# F-box A protein (fbxa-101) in Caenorhabditis elegans [G5EDX9]

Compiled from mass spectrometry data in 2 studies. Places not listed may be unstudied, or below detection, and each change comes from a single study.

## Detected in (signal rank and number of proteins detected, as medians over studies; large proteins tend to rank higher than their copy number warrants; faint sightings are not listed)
young adult; rank 3500 of 5400 (1 study)

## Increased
whole adult Caenorhabditis elegans worms fed E. coli HT115 | ncl-1 RNAi vs control RNAi at adult day 12 | 1.5× (n=5)

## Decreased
whole adult Caenorhabditis elegans worms fed E. coli HT115 | adult day 12 vs adult day 2, both control RNAi | 2.7× (n=5)